clpL – ATP-dependent Clp protease ATP-binding subunit ClpL, Staphylococcus aureus

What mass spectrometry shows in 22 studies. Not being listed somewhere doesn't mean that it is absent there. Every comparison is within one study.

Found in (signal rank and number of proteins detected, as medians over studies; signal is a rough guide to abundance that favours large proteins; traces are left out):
  cultured cells: #150 of 1300 (18 studies, middle half 71 to 450)

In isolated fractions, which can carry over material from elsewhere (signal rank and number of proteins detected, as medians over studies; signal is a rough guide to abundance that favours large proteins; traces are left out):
  cultured cells, cell surface: #100 of 560 (3 studies, 47 to 130)
  cultured cells, culture medium: #160 of 650 (2 studies, 110 to 210)

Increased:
  Staphylococcus aureus strain BPH2819 cultured cells; pooled human serum (2 h) vs RPMI 1640 medium (2 h): 1.8× (n=6)
  ciprofloxacin-resistant Staphylococcus aureus (strain NCTC 8325 background); A549 cell infection environment vs TSB medium: 4× (n=3)
  ciprofloxacin-sensitive Staphylococcus aureus (strain NCTC 8325 background); A549 cell infection environment vs TSB medium: 1.8× (n=3)
  Staphylococcus aureus USA300 JE2 strains grown in Mueller-Hinton broth; monensin-resistant mutant 3 vs susceptible parent strain: 1.7× (n=2)
  cells of Staphylococcus aureus USA300 LAC grown in TSB; 6 h vs 3 h of growth: 2× (n=4)
  cells of Staphylococcus aureus USA300 LAC grown in TSB; 16 h vs 3 h of growth: 3.8× (n=4)
  secreted proteins from Staphylococcus aureus USA300 LAC cultures grown in TSB; 16 h vs 3 h of growth: 4.7× (n=4)

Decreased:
  secreted proteins (TCA-precipitated culture supernatant) of Staphylococcus aureus USA300 LAC grown in TSB for 15 h; xdrA mutant vs wild type, stationary phase (15 h): 1.9× (n=3)
  ciprofloxacin-resistant Staphylococcus aureus (strain NCTC 8325 background) vs ciprofloxacin-sensitive Staphylococcus aureus (strain NCTC 8325 background); ciprofloxacin-resistant vs ciprofloxacin-sensitive strain, both in TSB medium: 1.9× (n=3)
  Staphylococcus aureus USA300 JE2 strains grown in Mueller-Hinton broth; monensin-resistant mutant 2 vs susceptible parent strain: 3.6× (n=2)
  Staphylococcus aureus USA300 JE2 strains grown in Mueller-Hinton broth; monensin-resistant mutant 4 vs susceptible parent strain: 3.2× (n=2)
  Staphylococcus aureus USA300 LAC wild-type cells grown in TSB; 500 µM 2,2-dipyridyl (6 h) vs untreated: 3.1× (n=3)
  Staphylococcus aureus USA300 Lac (JE2) cells; 6 µM L15 (5 h) vs DMSO: 1.6× (n=4)
  Staphylococcus aureus JE2 (MRSA) cultures grown on agar; growth in milk vs growth on BHI: 1.7× (n=5)

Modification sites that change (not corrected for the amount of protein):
  T492 phosphorylation (Q2FV74): Staphylococcus aureus NCTC 8325 cells; acidic pH 5.5 vs pH 7.4, wild type: 3.7× lower (n=4)